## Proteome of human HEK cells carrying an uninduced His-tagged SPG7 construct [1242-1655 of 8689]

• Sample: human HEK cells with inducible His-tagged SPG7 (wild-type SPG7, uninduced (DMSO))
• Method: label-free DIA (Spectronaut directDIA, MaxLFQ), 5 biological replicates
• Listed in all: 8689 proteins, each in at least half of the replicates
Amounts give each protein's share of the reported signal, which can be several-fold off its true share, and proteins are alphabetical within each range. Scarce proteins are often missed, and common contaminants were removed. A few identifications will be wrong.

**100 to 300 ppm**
Iron-sulfur clusters transporter ABCB7, mitochondrial (ABCB7) [O75027]; Golgi resident protein GCP60 (ACBD3) [Q9H3P7]; Acyl-coenzyme A thioesterase 13 (ACOT13) [Q9NPJ3]; Alpha-actinin-2 (ACTN2) [P35609]; Aldo-keto reductase family 1 member A1 (AKR1A1) [P14550]; AP-1 complex subunit beta-1 (AP1B1) [Q10567]; Rho guanine nucleotide exchange factor 1 (ARHGEF1) [Q92888]; ADP-ribosylation factor-like protein 2-binding protein (ARL2BP) [Q9Y2Y0]; Plasma membrane calcium-transporting ATPase 1 (ATP2B1) [P20020]; Tyrosine-protein kinase BAZ1B (BAZ1B) [Q9UIG0]; Branched-chain-amino-acid aminotransferase, cytosolic (BCAT1) [P54687]; Basigin (BSG) [P35613]; Calpain-1 catalytic subunit (CAPN1) [P07384]; Calpain small subunit 1 (CAPNS1) [P04632]; Peripheral plasma membrane protein CASK (CASK) [O14936]; Cyclin-dependent kinase 11B (CDK11B) [P21127]; Cyclin-dependent kinase 5 (CDK5) [Q00535]; Chromatin assembly factor 1 subunit B (CHAF1B) [Q13112]; Cytoskeleton-associated protein 2 (CKAP2) [Q8WWK9]; Lipid scramblase CLPTM1L (CLPTM1L) [Q96KA5]; Bifunctional coenzyme A synthase (COASY) [Q13057]; Coatomer subunit epsilon (COPE) [O14579]; Coronin-7 (CORO7) [P57737]; Cyclic AMP-responsive element-binding protein 1 (CREB1) [P16220]; Casein kinase I isoform alpha (CSNK1A1) [P48729]; Cleavage stimulation factor subunit 3 (CSTF3) [Q12996]; Dynactin subunit 5 (DCTN5) [Q9BTE1]; N(G),N(G)-dimethylarginine dimethylaminohydrolase 1 (DDAH1) [O94760].
DDRGK domain-containing protein 1 (DDRGK1) [Q96HY6]; ATP-dependent RNA helicase DDX24 (DDX24) [Q9GZR7]; Derlin-1 (DERL1) [Q9BUN8]; Probable ATP-dependent RNA helicase DHX37 (DHX37) [Q8IY37]; Pre-mRNA-splicing factor ATP-dependent RNA helicase PRP16 (DHX38) [Q92620]; Diablo IAP-binding mitochondrial protein (DIABLO) [Q9NR28]; Exosome complex exonuclease RRP44 (DIS3) [Q9Y2L1]; Dual specificity protein phosphatase 3 (DUSP3) [P51452]; Interferon-induced, double-stranded RNA-activated protein kinase (EIF2AK2) [P19525]; Translation initiation factor eIF2B subunit gamma (EIF2B3) [Q9NR50]; Eukaryotic translation initiation factor 3 subunit I (EIF3I) [Q13347]; Eukaryotic translation initiation factor 5A-1 (EIF5A) [P63241]; Endoplasmic reticulum-Golgi intermediate compartment protein 3 (ERGIC3) [Q9Y282]; Endoplasmic reticulum metallopeptidase 1 (ERMP1) [Q7Z2K6]; Exocyst complex component 4 (EXOC4) [Q96A65]; Exosome complex component 10 (EXOSC10) [Q01780]; Exosome complex component RRP45 (EXOSC9) [Q06265]; Protein FAM3C (FAM3C) [Q92520]; Phenylalanine--tRNA ligase beta subunit (FARSB) [Q9NSD9]; Transcriptional repressor p66-alpha (GATAD2A) [Q86YP4]; 1,4-alpha-glucan-branching enzyme (GBE1) [Q04446]; Gamma-glutamyl hydrolase (GGH) [Q92820]; Glucosamine-6-phosphate deaminase 1 (GNPDA1) [P46926]; Glucosamine-6-phosphate deaminase 2 (GNPDA2) [Q8TDQ7]; Protein Aster-A (GRAMD1A) [Q96CP6]; GrpE protein homolog 1, mitochondrial (GRPEL1) [Q9HAV7]; Glutathione S-transferase P (GSTP1) [P09211]; General transcription factor IIF subunit 2 (GTF2F2) [P13984].
Histone H1.2 (H1-2) [P16403]; E3 ubiquitin-protein ligase HECTD1 (HECTD1) [Q9ULT8]; Lymphoid-specific helicase (HELLS) [Q9NRZ9]; Beta-hexosaminidase subunit alpha (HEXA) [P06865]; Hepatocyte growth factor-regulated tyrosine kinase substrate (HGS) [O14964]; High mobility group protein HMGI-C (HMGA2) [P52926]; Hsp70-binding protein 1 (HSPBP1) [Q9NZL4]; Alpha-internexin (INA) [Q16352]; Glutathione S-transferase LANCL1 (LANCL1) [O43813]; LIM and SH3 domain protein 1 (LASP1) [Q14847]; DNA ligase 1 (LIG1) [P18858]; DNA ligase 3 (LIG3) [P49916]; Protein LTV1 homolog (LTV1) [Q96GA3]; Melanoma-associated antigen D2 (MAGED2) [Q9UNF1]; Mediator of DNA damage checkpoint protein 1 (MDC1) [Q14676]; 7SK snRNA methylphosphate capping enzyme (MEPCE) [Q7L2J0]; Transport and Golgi organization protein 1 homolog (MIA3) [Q5JRA6]; Large ribosomal subunit protein uL22m (MRPL22) [Q9NWU5]; S-methyl-5'-thioadenosine phosphorylase (MTAP) [Q13126]; Condensin complex subunit 3 (NCAPG) [Q9BPX3]; Nuclear envelope integral membrane protein 1 (NEMP1) [O14524]; Actin remodeling regulator NHS (NHS) [Q6T4R5]; Ninein (NIN) [Q8N4C6]; Protein NipSnap homolog 3A (NIPSNAP3A) [Q9UFN0]; NF-kappa-B-activating protein (NKAP) [Q8N5F7]; NF-kappa-B-repressing factor (NKRF) [O15226]; Nucleolar protein 11 (NOL11) [Q9H8H0]; Nitric oxide synthase-interacting protein (NOSIP) [Q9Y314].
Nardilysin (NRDC) [O43847]; 5'-nucleotidase domain-containing protein 1 (NT5DC1) [Q5TFE4]; Cancer-related nucleoside-triphosphatase (NTPCR) [Q9BSD7]; FMR1-interacting protein NUFIP2 (NUFIP2) [Q7Z417]; Nucleoporin p54 (NUP54) [Q7Z3B4]; Nuclear pore complex protein Nup85 (NUP85) [Q9BW27]; Nuclear RNA export factor 1 (NXF1) [Q9UBU9]; Polyadenylate-binding protein-interacting protein 1 (PAIP1) [Q9H074]; Serine/threonine-protein kinase PAK 4 (PAK4) [O96013]; Papilin (PAPLN) [O95428]; Bifunctional 3'-phosphoadenosine 5'-phosphosulfate synthase 1 (PAPSS1) [O43252]; Poly(A)-specific ribonuclease PARN (PARN) [O95453]; PRKC apoptosis WT1 regulator protein (PAWR) [Q96IZ0]; Pericentriolar material 1 protein (PCM1) [Q15154]; Programmed cell death protein 10 (PDCD10) [Q9BUL8]; Pyruvate dehydrogenase E1 component subunit beta, mitochondrial (PDHB) [P11177]; Phosphatidylethanolamine-binding protein 1 (PEBP1) [P30086]; Protein pelota homolog (PELO) [Q9BRX2]; Plakophilin-2 (PKP2) [Q99959]; Procollagen-lysine,2-oxoglutarate 5-dioxygenase 1 (PLOD1) [Q02809]; DNA-directed RNA polymerase II subunit RPB1 (POLR2A) [P24928]; Peptidyl-prolyl cis-trans isomerase-like 4 (PPIL4) [Q8WUA2]; Serine/threonine-protein kinase PRP4 homolog (PRP4K) [Q13523]; U4/U6 small nuclear ribonucleoprotein Prp3 (PRPF3) [O43395]; Pre-mRNA-splicing factor 38A (PRPF38A) [Q8NAV1]; U4/U6 small nuclear ribonucleoprotein Prp4 (PRPF4) [O43172]; Protein PRRC2A (PRRC2A) [P48634]; Small ribosomal subunit protein mS39 (PTCD3) [Q96EY7].
Pyrroline-5-carboxylate reductase 2 (PYCR2) [Q96C36]; Partner of Y14 and mago (PYM1) [Q9BRP8]; KH domain-containing RNA-binding protein QKI (QKI) [Q96PU8]; Ras-related protein Rab-13 (RAB13) [P51153]; Rab-like protein 6 (RABL6) [Q3YEC7]; E3 ubiquitin-protein ligase RAD18 (RAD18) [Q9NS91]; UV excision repair protein RAD23 homolog B (RAD23B) [P54727]; Ran-binding protein 3 (RANBP3) [Q9H6Z4]; Rap1 GTPase-activating protein 2 (RAP1GAP2) [Q684P5]; RNA-binding protein 34 (RBM34) [P42696]; Reticulocalbin-1 (RCN1) [Q15293]; GTP-binding protein Rheb (RHEB) [Q15382]; E3 ubiquitin-protein ligase BRE1B (RNF40) [O75150]; RNA polymerase II-associated protein 3 (RPAP3) [Q9H6T3]; Large ribosomal subunit protein uL11 (RPL12) [P30050]; Large ribosomal subunit protein uL14 (RPL23) [P62829]; Ribosomal protein S6 kinase alpha-3 (RPS6KA3) [P51812]; Ras-related protein R-Ras2 (RRAS2) [P62070]; Ribosome-binding protein 1 (RRBP1) [Q9P2E9]; U4/U6.U5 tri-snRNP-associated protein 1 (SART1) [O43290]; SR-related and CTD-associated factor 8 (SCAF8) [Q9UPN6]; Sex comb on midleg-like protein 2 (SCML2) [Q9UQR0]; Protein SEC13 homolog (SEC13) [P55735]; Protein transport protein Sec16A (SEC16A) [O15027]; Endophilin-A1 (SH3GL2) [Q99962]; Mitochondrial adenyl nucleotide antiporter SLC25A24 (SLC25A24) [Q6NUK1]; Signal recognition particle 19 kDa protein (SRP19) [P09132]; SRSF protein kinase 2 (SRPK2) [P78362].
Serine/arginine-rich splicing factor 4 (SRSF4) [Q08170]; Double-stranded RNA-binding protein Staufen homolog 2 (STAU2) [Q9NUL3]; Syntaxin-7 (STX7) [O15400]; Transcription elongation factor SPT6 (SUPT6H) [Q7KZ85]; Telomeric repeat-binding factor 2-interacting protein 1 (TERF2IP) [Q9NYB0]; Thioredoxin-related transmembrane protein 2 (TMX2) [Q9Y320]; Torsin-1A-interacting protein 1 (TOR1AIP1) [Q5JTV8]; Targeting protein for Xklp2 (TPX2) [Q9ULW0]; Pseudouridylate synthase TRUB1 (TRUB1) [Q8WWH5]; Splicing factor U2AF 35 kDa subunit (U2AF1) [Q01081]; Ubiquitin-like modifier-activating enzyme 5 (UBA5) [Q9GZZ9]; Ubiquitin-conjugating enzyme E2 T (UBE2T) [Q9NPD8]; UBX domain-containing protein 1 (UBXN1) [Q04323]; Vacuolar protein sorting-associated protein 4A (VPS4A) [Q9UN37]; Serine/threonine-protein kinase WNK1 (WNK1) [Q9H4A3]; DNA repair protein XRCC1 (XRCC1) [P18887]; BUB3-interacting and GLEBS motif-containing protein ZNF207 (ZNF207) [O43670].

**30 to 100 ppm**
ATP-binding cassette sub-family F member 2 (ABCF2) [Q9UG63]; Complex I assembly factor ACAD9, mitochondrial (ACAD9) [Q9H845]; Peroxisomal acyl-coenzyme A oxidase 1 (ACOX1) [Q15067]; Acylphosphatase-1 (ACYP1) [P07311]; ATPase family gene 2 protein homolog A (AFG2A) [Q8NB90]; Adenylate kinase 4, mitochondrial (AK4) [P27144]; CD166 antigen (ALCAM) [Q13740]; Rho GTPase-activating protein 17 (ARHGAP17) [Q68EM7]; Rho guanine nucleotide exchange factor 2 (ARHGEF2) [Q92974]; ADP-ribosylation factor-like protein 2 (ARL2) [P36404]; Acid ceramidase (ASAH1) [Q13510]; Activating signal cointegrator 1 complex subunit 3 (ASCC3) [Q8N3C0]; Atlastin-2 (ATL2) [Q8NHH9]; ATP synthase F(0) complex subunit k, mitochondrial (ATP5MK) [Q96IX5]; V-type proton ATPase subunit S1 (ATP6AP1) [Q15904]; V-type proton ATPase subunit C 1 (ATP6V1C1) [P21283]; BRCA2 and CDKN1A-interacting protein (BCCIP) [Q9P287]; Bromodomain-containing protein 2 (BRD2) [P25440]; Bystin (BYSL) [Q13895]; UPF0488 protein C8orf33 (C8orf33) [Q9H7E9]; Carbonic anhydrase 2 (CA2) [P00918]; Coiled-coil and C2 domain-containing protein 1A (CC2D1A) [Q6P1N0].
Cell division cycle and apoptosis regulator protein 1 (CCAR1) [Q8IX12]; Coiled-coil domain-containing protein 134 (CCDC134) [Q9H6E4]; Coiled-coil domain-containing protein 50 (CCDC50) [Q8IVM0]; CD2-associated protein (CD2AP) [Q9Y5K6]; Cell division cycle protein 27 homolog (CDC27) [P30260]; Cell division control protein 42 homolog (CDC42) [P60953]; Cadherin-2 (CDH2) [P19022]; Cyclin-dependent kinase 9 (CDK9) [P50750]; Centrosomal protein of 170 kDa (CEP170) [Q5SW79]; Cofilin-2 (CFL2) [Q9Y281]; Chromosome alignment-maintaining phosphoprotein 1 (CHAMP1) [Q96JM3]; Chromodomain-helicase-DNA-binding protein 1 (CHD1) [O14646]; Chromodomain-helicase-DNA-binding protein 1-like (CHD1L) [Q86WJ1]; Atypical kinase COQ8A, mitochondrial (COQ8A) [Q8NI60]; Copine-1 (CPNE1) [Q99829]; Serine/threonine-protein phosphatase CPPED1 (CPPED1) [Q9BRF8]; Cleavage and polyadenylation specificity factor subunit 2 (CPSF2) [Q9P2I0]; Dihydropyrimidinase-related protein 1 (CRMP1) [Q14194]; Casein kinase I isoform epsilon (CSNK1E) [P49674]; Cysteine and glycine-rich protein 2 (CSRP2) [Q16527]; C-terminal-binding protein 1 (CTBP1) [Q13363]; CWF19-like protein 1 (CWF19L1) [Q69YN2].
Coxsackievirus and adenovirus receptor (CXADR) [P78310]; Lipoamide acyltransferase component of branched-chain alpha-keto acid dehydrogenase complex, mitochondrial (DBT) [P11182]; Dephospho-CoA kinase domain-containing protein (DCAKD) [Q8WVC6]; Dynactin subunit 4 (DCTN4) [Q9UJW0]; Probable ATP-dependent RNA helicase DDX20 (DDX20) [Q9UHI6]; Spliceosome RNA helicase DDX39B (DDX39B) [Q13838]; ATP-dependent RNA helicase DDX50 (DDX50) [Q9BQ39]; ATP-dependent RNA helicase DDX51 (DDX51) [Q8N8A6]; DnaJ homolog subfamily B member 11 (DNAJB11) [Q9UBS4]; Mitochondrial import inner membrane translocase subunit TIM14 (DNAJC19) [Q96DA6]; Aspartyl aminopeptidase (DNPEP) [Q9ULA0]; Cytoplasmic dynein 1 intermediate chain 2 (DYNC1I2) [Q13409]; Ethylmalonyl-CoA decarboxylase (ECHDC1) [Q9NTX5]; Enoyl-CoA delta isomerase 2 (ECI2) [O75521]; Proteasome adapter and scaffold protein ECM29 (ECPAS) [Q5VYK3]; EF-hand domain-containing protein D2 (EFHD2) [Q96C19]; Translation initiation factor eIF2B subunit epsilon (EIF2B5) [Q13144]; Elongin-B (ELOB) [Q15370]; ER membrane protein complex subunit 2 (EMC2) [Q15006]; ER membrane protein complex subunit 6 (EMC6) [Q9BV81]; ERO1-like protein alpha (ERO1A) [Q96HE7]; Electron transfer flavoprotein subunit alpha, mitochondrial (ETFA) [P13804].
Electron transfer flavoprotein-ubiquinone oxidoreductase, mitochondrial (ETFDH) [Q16134]; Exosome complex component MTR3 (EXOSC6) [Q5RKV6]; Constitutive coactivator of PPAR-gamma-like protein 1 (FAM120A) [Q9NZB2]; Fanconi anemia group I protein (FANCI) [Q9NVI1]; Phenylalanine--tRNA ligase alpha subunit (FARSA) [Q9Y285]; Flap endonuclease 1 (FEN1) [P39748]; Fermitin family homolog 2 (FERMT2) [Q96AC1]; RNA-binding protein FXR2 (FXR2) [P51116]; Ras GTPase-activating protein-binding protein 2 (G3BP2) [Q9UN86]; Galactose mutarotase (GALM) [Q96C23]; Lysosomal acid glucosylceramidase (GBA1) [P04062]; Gem-associated protein 4 (GEMIN4) [P57678]; Golgi to ER traffic protein 4 homolog (GET4) [Q7L5D6]; Guanine nucleotide-binding protein G(s) subunit alpha isoforms XLas (GNAS) [Q5JWF2]; N-acetylglucosamine-6-sulfatase (GNS) [P15586]; Gephyrin (GPHN) [Q9NQX3]; General transcription factor 3C polypeptide 1 (GTF3C1) [Q12789]; General transcription factor 3C polypeptide 3 (GTF3C3) [Q9Y5Q9]; GTP-binding protein 1 (GTPBP1) [O00178]; Histone H1.0 (H1-0) [P07305]; Very-long-chain (3R)-3-hydroxyacyl-CoA dehydratase 3 (HACD3) [Q9P035]; HAUS augmin-like complex subunit 5 (HAUS5) [O94927].
5'-deoxynucleotidase HDDC2 (HDDC2) [Q7Z4H3]; Hepatoma-derived growth factor-related protein 2 (HDGFL2) [Q7Z4V5]; Beta-hexosaminidase subunit beta (HEXB) [P07686]; High mobility group nucleosome-binding domain-containing protein 5 (HMGN5) [P82970]; Heterogeneous nuclear ribonucleoprotein F (HNRNPF) [P52597]; Homeobox protein Hox-A10 (HOXA10) [P31260]; Heat shock 70 kDa protein 14 (HSPA14) [Q0VDF9]; Isocitrate dehydrogenase [NAD] subunit beta, mitochondrial (IDH3B) [O43837]; Interferon-induced protein with tetratricopeptide repeats 5 (IFIT5) [Q13325]; Importin-9 (IPO9) [Q96P70]; Interferon regulatory factor 2-binding protein 1 (IRF2BP1) [Q8IU81]; Lysine-specific histone demethylase 1A (KDM1A) [O60341]; Lysine-specific demethylase 3B (KDM3B) [Q7LBC6]; Kinesin-like protein KIF23 (KIF23) [Q02241]; Kinesin-like protein KIF2A (KIF2A) [O00139]; Kinesin-like protein KIF2C (KIF2C) [Q99661]; Kinesin light chain 2 (KLC2) [Q9H0B6]; Kelch domain-containing protein 4 (KLHDC4) [Q8TBB5]; Laminin subunit beta-1 (LAMB1) [P07942]; Ragulator complex protein LAMTOR1 (LAMTOR1) [Q6IAA8]; Lethal(2) giant larvae protein homolog 1 (LLGL1) [Q15334]; Lysophospholipid acyltransferase 5 (LPCAT3) [Q6P1A2].
Large subunit GTPase 1 homolog (LSG1) [Q9H089]; Lipolysis-stimulated lipoprotein receptor (LSR) [Q86X29]; Lanosterol synthase (LSS) [P48449]; Microtubule-associated protein 1S (MAP1S) [Q66K74]; Mitochondrial antiviral-signaling protein (MAVS) [Q7Z434]; Membrane-bound acylglycerophosphatidylinositol O-acyltransferase MBOAT7 (MBOAT7) [Q96N66]; Midasin (MDN1) [Q9NU22]; E3 ubiquitin-protein ligase makorin-2 (MKRN2) [Q9H000]; Multiple myeloma tumor-associated protein 2 (MMTAG2) [Q9BU76]; Methylmalonyl-CoA mutase, mitochondrial (MMUT) [P22033]; Mannosyl-oligosaccharide glucosidase (MOGS) [Q13724]; ATPase MORC2 (MORC2) [Q9Y6X9]; DNA-3-methyladenine glycosylase (MPG) [P29372]; Mannose-6-phosphate isomerase (MPI) [P34949]; Large ribosomal subunit protein uL11m (MRPL11) [Q9Y3B7]; Large ribosomal subunit protein bL12m (MRPL12) [P52815]; Large ribosomal subunit protein bL20m (MRPL20) [Q9BYC9]; Large ribosomal subunit protein mL39 (MRPL39) [Q9NYK5]; Large ribosomal subunit protein mL46 (MRPL46) [Q9H2W6]; Large ribosomal subunit protein uL29m (MRPL47) [Q9HD33]; Metastasis-associated protein MTA1 (MTA1) [Q13330]; Metastasis-associated protein MTA3 (MTA3) [Q9BTC8].
Mitochondrial carrier homolog 2 (MTCH2) [Q9Y6C9]; Myeloid-derived growth factor (MYDGF) [Q969H8]; Unconventional myosin-VI (MYO6) [Q9UM54]; NEDD8-activating enzyme E1 regulatory subunit (NAE1) [Q13564]; Condensin complex subunit 2 (NCAPH) [Q15003]; NADH dehydrogenase [ubiquinone] 1 alpha subcomplex subunit 5 (NDUFA5) [Q16718]; NADH dehydrogenase [ubiquinone] 1 alpha subcomplex subunit 9, mitochondrial (NDUFA9) [Q16795]; NADH-ubiquinone oxidoreductase 75 kDa subunit, mitochondrial (NDUFS1) [P28331]; NADH dehydrogenase [ubiquinone] iron-sulfur protein 5 (NDUFS5) [O43920]; NADH dehydrogenase [ubiquinone] iron-sulfur protein 7, mitochondrial (NDUFS7) [O75251]; Na(+)/H(+) exchange regulatory cofactor NHE-RF1 (NHERF1) [O14745]; Nucleolar protein 10 (NOL10) [Q9BSC4]; Nuclear pore complex protein Nup155 (NUP155) [O75694]; Nuclear pore complex protein Nup160 (NUP160) [Q12769]; Nucleoporin NUP35 (NUP35) [Q8NFH5]; Opioid growth factor receptor (OGFR) [Q9NZT2]; Prolyl 4-hydroxylase subunit alpha-1 (P4HA1) [P13674]; Palladin (PALLD) [Q8WX93]; Protein PALS2 (PALS2) [Q9NZW5]; Choline-phosphate cytidylyltransferase A (PCYT1A) [P49585]; Pyruvate dehydrogenase protein X component, mitochondrial (PDHX) [O00330]; Sister chromatid cohesion protein PDS5 homolog B (PDS5B) [Q9NTI5].
Prefoldin subunit 4 (PFDN4) [Q9NQP4]; Membrane-associated progesterone receptor component 2 (PGRMC2) [O15173]; Phosphatidylinositol-binding clathrin assembly protein (PICALM) [Q13492]; Procollagen-lysine,2-oxoglutarate 5-dioxygenase 2 (PLOD2) [O00469]; Multifunctional procollagen lysine hydroxylase and glycosyltransferase LH3 (PLOD3) [O60568]; Plastin-1 (PLS1) [Q14651]; Phosphomannomutase 2 (PMM2) [O15305]; DNA-directed RNA polymerase I subunit RPA1 (POLR1A) [O95602]; DNA-directed RNA polymerase I subunit RPA2 (POLR1B) [Q9H9Y6]; DNA-directed RNA polymerase I subunit RPA49 (POLR1E) [Q9GZS1]; DNA-directed RNA polymerases I, II, and III subunit RPABC1 (POLR2E) [P19388]; DNA-directed RNA polymerase II subunit RPB7 (POLR2G) [P62487]; DNA-directed RNA polymerases I, II, and III subunit RPABC3 (POLR2H) [P52434]; DNA-directed RNA polymerase III subunit RPC1 (POLR3A) [O14802]; Ribonucleases P/MRP protein subunit POP1 (POP1) [Q99575]; Inorganic pyrophosphatase 2, mitochondrial (PPA2) [Q9H2U2]; Peptidyl-prolyl cis-trans isomerase-like 1 (PPIL1) [Q9Y3C6]; Serine/threonine-protein phosphatase 2A 56 kDa regulatory subunit delta isoform (PPP2R5D) [Q14738]; Serine/threonine-protein phosphatase 4 catalytic subunit (PPP4C) [P60510]; Serine/threonine-protein phosphatase 6 regulatory subunit 1 (PPP6R1) [Q9UPN7]; Serine/threonine-protein phosphatase 6 regulatory subunit 3 (PPP6R3) [Q5H9R7]; 5'-AMP-activated protein kinase subunit gamma-1 (PRKAG1) [P54619].
Pre-mRNA-processing factor 19 (PRPF19) [Q9UMS4]; Pre-mRNA-splicing factor 38B (PRPF38B) [Q5VTL8]; Ribose-phosphate pyrophosphokinase 2 (PRPS2) [P11908]; Proteasome assembly chaperone 2 (PSMG2) [Q969U7]; Pumilio homolog 1 (PUM1) [Q14671]; Queuine tRNA-ribosyltransferase catalytic subunit 1 (QTRT1) [Q9BXR0]; Ras-related protein Rab-8A (RAB8A) [P61006]; Histone-binding protein RBBP4 (RBBP4) [Q09028]; E3 ubiquitin-protein ligase RBBP6 (RBBP6) [Q7Z6E9]; Splicing factor 45 (RBM17) [Q96I25]; RNA 3'-terminal phosphate cyclase-like protein (RCL1) [Q9Y2P8]; Retinol dehydrogenase 11 (RDH11) [Q8TC12]; ATP-dependent DNA helicase Q1 (RECQL) [P46063]; Transcription factor p65 (RELA) [Q04206]; Replication factor C subunit 1 (RFC1) [P35251]; Replication factor C subunit 2 (RFC2) [P35250]; Telomere-associated protein RIF1 (RIF1) [Q5UIP0]; E3 ubiquitin-protein ligase BRE1A (RNF20) [Q5VTR2]; Small ribosomal subunit protein eS24 (RPS24) [P62847]; Small COPII coat GTPase SAR1B (SAR1B) [Q9Y6B6]; Lysosome membrane protein 2 (SCARB2) [Q14108]; Syntenin-1 (SDCBP) [O00560].
Nucleoporin SEH1 (SEH1L) [Q96EE3]; Septin-8 (SEPTIN8) [Q92599]; Splicing factor 3A subunit 2 (SF3A2) [Q15428]; Sphingosine-1-phosphate lyase 1 (SGPL1) [O95470]; Endophilin-A2 (SH3GL1) [Q99961]; Endophilin-B2 (SH3GLB2) [Q9NR46]; Paired amphipathic helix protein Sin3a (SIN3A) [Q96ST3]; NAD-dependent protein deacetylase sirtuin-2 (SIRT2) [Q8IXJ6]; Superkiller complex protein 2 (SKIC2) [Q15477]; Equilibrative nucleoside transporter 1 (SLC29A1) [Q99808]; High affinity cationic amino acid transporter 1 (SLC7A1) [P30825]; Ribosome biogenesis protein SLX9 homolog (SLX9) [Q9NSI2]; Stromal membrane-associated protein 1 (SMAP1) [Q8IYB5]; SWI/SNF-related matrix-associated actin-dependent regulator of chromatin subfamily E member 1 (SMARCE1) [Q969G3]; Structural maintenance of chromosomes flexible hinge domain-containing protein 1 (SMCHD1) [A6NHR9]; U5 small nuclear ribonucleoprotein 40 kDa protein (SNRNP40) [Q96DI7]; Sorting nexin-9 (SNX9) [Q9Y5X1]; SRSF protein kinase 1 (SRPK1) [Q96SB4]; RNA polymerase II subunit A C-terminal domain phosphatase SSU72 (SSU72) [Q9NP77]; Signal transducer and activator of transcription 5B (STAT5B) [P51692]; SURP and G-patch domain-containing protein 2 (SUGP2) [Q8IX01]; TRPM8 channel-associated factor 1 (TCAF1) [Q9Y4C2].
THO complex subunit 6 (THOC6) [Q86W42]; Thimet oligopeptidase (THOP1) [P52888]; Tight junction protein 2 (TJP2) [Q9UDY2]; Transmembrane 9 superfamily member 2 (TM9SF2) [Q99805]; Transmembrane protein 263 (TMEM263) [Q8WUH6]; Transmembrane protein 65 (TMEM65) [Q6PI78]; Sigma intracellular receptor 2 (TMEM97) [Q5BJF2]; Cellular tumor antigen p53 (TP53) [P04637]; Transformer-2 protein homolog alpha (TRA2A) [Q13595]; E3 ubiquitin/ISG15 ligase TRIM25 (TRIM25) [Q14258]; E3 ubiquitin-protein ligase TRIM33 (TRIM33) [Q9UPN9]; tRNA (guanine(26)-N(2))-dimethyltransferase (TRMT1) [Q9NXH9]; Gamma-tubulin complex component 2 (TUBGCP2) [Q9BSJ2]; Gamma-taxilin (TXLNG) [Q9NUQ3]; NEDD8-activating enzyme E1 catalytic subunit (UBA3) [Q8TBC4]; Ubiquitin-protein ligase E3C (UBE3C) [Q15386]; E3 UFM1-protein ligase 1 (UFL1) [O94874]; E3 ubiquitin-protein ligase UHRF1 (UHRF1) [Q96T88]; Uracil-DNA glycosylase (UNG) [P13051]; Unhealthy ribosome biogenesis protein 2 homolog (URB2) [Q14146]; Ubiquitin carboxyl-terminal hydrolase 11 (USP11) [P51784]; U3 small nucleolar RNA-associated protein 15 homolog (UTP15) [Q8TED0].
Small subunit processome component 20 homolog (UTP20) [O75691]; Vesicle-associated membrane protein 7 (VAMP7) [P51809]; Vacuolar protein sorting-associated protein 29 (VPS29) [Q9UBQ0]; WD repeat-containing protein 26 (WDR26) [Q9H7D7]; pre-mRNA 3' end processing protein WDR33 (WDR33) [Q9C0J8]; Pre-mRNA-splicing factor SYF1 (XAB2) [Q9HCS7]; Protein YIPF5 (YIPF5) [Q969M3]; Protein YIPF6 (YIPF6) [Q96EC8]; YTH domain-containing protein 1 (YTHDC1) [Q96MU7]; YTH domain-containing family protein 1 (YTHDF1) [Q9BYJ9]; YTH domain-containing family protein 3 (YTHDF3) [Q7Z739]; Zinc finger CCCH domain-containing protein 4 (ZC3H4) [Q9UPT8]; Zinc finger FYVE domain-containing protein 16 (ZFYVE16) [Q7Z3T8]; Zinc finger MYM-type protein 4 (ZMYM4) [Q5VZL5]; Zinc finger protein ZPR1 (ZPR1) [O75312].